Rattus norvegicus Recql5 – ATP-dependent DNA helicase Q5 [D4ACP5]

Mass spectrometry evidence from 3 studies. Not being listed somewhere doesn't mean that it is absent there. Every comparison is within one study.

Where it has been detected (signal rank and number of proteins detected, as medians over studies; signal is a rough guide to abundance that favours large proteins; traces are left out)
- cardiomyocytes  #860 of 1500 (1 study)
- cultured neuronal cells  #3400 of 6300 (1 study)
- heart primordium  #4000 of 7200 (1 study)
- primitive heart tube  #4700 of 7100 (1 study)